## Plasmodium falciparum PF3D7_0709200 Glutaredoxin-like protein

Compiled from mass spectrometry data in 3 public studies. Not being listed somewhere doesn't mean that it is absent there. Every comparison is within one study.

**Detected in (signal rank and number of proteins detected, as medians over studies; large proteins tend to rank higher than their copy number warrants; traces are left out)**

  stage V gametocytes | no. 1300 of 2300 (1 study)
  asexual blood stage (Plasmodium falciparum with Homo sapiens) | no. 2300 of 5900 (1 study)
  cultured cells | no. 2500 of 4100 (1 study)